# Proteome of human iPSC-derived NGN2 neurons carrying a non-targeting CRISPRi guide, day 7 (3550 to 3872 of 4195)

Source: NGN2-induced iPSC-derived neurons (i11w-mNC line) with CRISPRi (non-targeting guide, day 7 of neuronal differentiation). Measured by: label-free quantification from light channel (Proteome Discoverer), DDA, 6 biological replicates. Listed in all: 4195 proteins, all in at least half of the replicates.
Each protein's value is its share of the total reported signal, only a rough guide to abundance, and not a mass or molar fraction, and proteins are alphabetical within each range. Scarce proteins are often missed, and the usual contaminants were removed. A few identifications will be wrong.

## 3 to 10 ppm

AHCYL2
ARFIP1
ARFIP2
ARHGAP12
ARIH2
ARMC10
ATG5
BAZ2A
BCAR1
C8orf82
CDKL5
CETN2
CHML
CLCN4
CNTNAP1
COIL
COX7A2L
CPEB4
CTTNBP2NL
DAB2IP
DDX10
DDX20
DDX56
DES
DGAT1
DHX37
DIPK2A
DNAJC17
EIF4ENIF1
ELMO2
ERMP1
FARS2
FBXO22
GABPA
GALNT16
GBA2
GGPS1
GNG2
GTPBP10
HCN4
HDDC2
HECTD3
HECW2
HIC2
HNRNPA1L3
LACTB2
LEMD3
LGI2
LRCH2
MED12
MIA2
MOCS3
MSRA
MTCL2
MTHFR
MTUS2
NAA30
NF2
NLGN2
OPTN
P3H1
PCYT1A
PDCD4
PHACTR4
PLCB1
PLPPR1
PNPO
PPP1R12A
PPP2R2D
PTK2
PTPRG
PUS7
RAB39A
RALBP1
RBM5
RFC1
RFC3
RFX2
RIMS3
RNGTT
ROCK2
SCAI
SCAPER
SCRN3
SDC3
SH2D3C
SLAIN1
SLC9A1
SPG7
SQSTM1
STAMBP
STX2
SYT7
TGFBRAP1
THUMPD3
TMOD3
TRAPPC10
TRAPPC11
TRAPPC9
TSC22D2
TSPAN14
TUT4
UBE2E1
UBE2G1
UBR7
UFSP2
UQCC1
UTP4
VMP1
VPS13C
VPS26C
VPS8
WASF3
WDR45B
ZBTB8OS
ZKSCAN1
ZMYM4
ZNF316
ZNF358
ZNF384
ZNF48
ZNF687
ZSCAN12

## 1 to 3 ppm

AAMP
ACSF3
ADAM22
ADCY9
ADPGK
AFF4
AKAP17A
AKT2
ANKRD13A
APOOL
ARHGEF10L
ARL6
ASCC3
ASIC1
ATG7
ATG9A
BABAM1
BABAM2
BMP1
CAAP1
CAMK2B
CCDC134
CCDC88C
CCNYL1
CCP110
CD55
CERS1
CHD8
CHP1
CLCN7
CLN5
CLPTM1L
CLVS2
CNNM2
CNOT11
COG3
CYFIP1
DAGLB
DAPK1
DDX55
DHODH
DHPS
DNMT3B
DOCK11
DTX3
DUS3L
EML1
EP400
EVL
F2R
FBXL12
FBXO2
FGF13
FKBP7
FNDC3A
GFOD2
GLE1
GMDS
GMPR2
GORASP1
GPN1
GPR155
H1-6
HACD2
HEXA
HRC
IDE
IGLON5
IMP4
IMPDH1
INPP5A
INTS13
ISLR2
KCMF1
L2HGDH
LIG4
LRRC4B
M6PR
MAGI1
MAP4K3
MED1
MGRN1
MIOS
MPP3
MTA3
MTHFD1L
MTIF3
NACC1
NCOA2
NDUFAF1
NELFB
NFU1
NIP7
NME4
NMT2
NOP14
NSD2
NT5C
NTM
NUCB1
NUDT1
ORC3
ORC4
ORC5
OSBPL3
P4HA1
PAM16
PAXX
PCDHA4
PCDHA8
PCIF1
PDLIM4
PELO
PEX11B
PGAM2
PGBD5
PLBD1
PLEKHA1
POLR1F
PPAN
PPM1F
PPP6R1
PRDM2
PRPSAP1
PSMG1
PTPN12
PTPRF
PUDP
RALGAPA1
RAPH1
RBM27
RNF123
RPP38
SALL2
SELENBP1
SFSWAP
SLAIN2
SLC22A23
SLC35E1
SLC4A7
SMAD1
SMG1
SMG8
SMYD5
SNX5
SORBS1
SOS1
SP3
SPTLC2
SS18L1
STRN
STX8
SUDS3
SURF6
SYT5
TAB1
TENM4
TIMM29
TLK2
TMEM222
TMEM245
TMTC4
TOM1L2
TPMT
TRAF6
TRAFD1
TRAPPC13
TRIOBP
TRMT61A
TSC22D1
TSPAN9
TTC1
TTC7B
TTI1
TUBGCP3
UBE2E3
UBQLN2
UQCC2
USP22
USP32
USP8
UTP14A
UTP6
VEZF1
VPS50
WAPL
WDR11
WDR91
WIZ
XRN1
ZC3H7B
ZC3HC1
ZEB1
ZMYM3
ZNF24
ZNF462
ZNF532
ZNF658B
ZNF664
ZNF768